# Metabolites identified in pooled tissues of coriander (Coriandrum sativum)

Several tissues of coriander plants were combined and analysed by liquid chromatography with tandem mass spectrometry to build a reference spectral library for the species. Compounds were named by matching their fragment spectra against spectral libraries, and redundant spectra were removed. Because the tissues were pooled, no identification can be assigned to a particular organ.

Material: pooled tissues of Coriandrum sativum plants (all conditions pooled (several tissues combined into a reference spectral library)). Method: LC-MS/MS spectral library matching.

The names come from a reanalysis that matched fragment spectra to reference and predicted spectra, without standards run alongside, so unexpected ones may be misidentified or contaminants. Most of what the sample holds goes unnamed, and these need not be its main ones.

- 3'-AMP
- 4-Oxododecanedioic acid
- 5'-Methylthioadenosine
- Arginine
- Aspartic acid
- Butylphthalide
- Choline
- Citramalic acid
- Citric acid
- Dehydroascorbic acid
- Dihydroactinidiolide
- Feruloyl malate
- Glutamine
- Guanine
- Guanosine
- Histidine
- Jasmonic acid
- Malic acid
- Methionine
- N-Acetylphenylalanine
- N6-Succinyladenosine
- Nicotinamide riboside
- p-Hydroxyphenethyl trans-ferulate
- Pantothenic acid
- Phenylalanine
- Phosphocholine
- Riboflavin
- S-Adenosylmethionine
- S-Methylmethionine
- Sinapic acid
- Spermidine
- Tryptophan

The identifications include amino acids, citric and malic acids, and nucleosides, together with plant-specific compounds such as S-methylmethionine, the phenylpropanoids sinapic acid and feruloyl malate, and the plant hormone jasmonic acid. Spectral matching recovers only part of a metabolome, so many abundant metabolites are not detected here.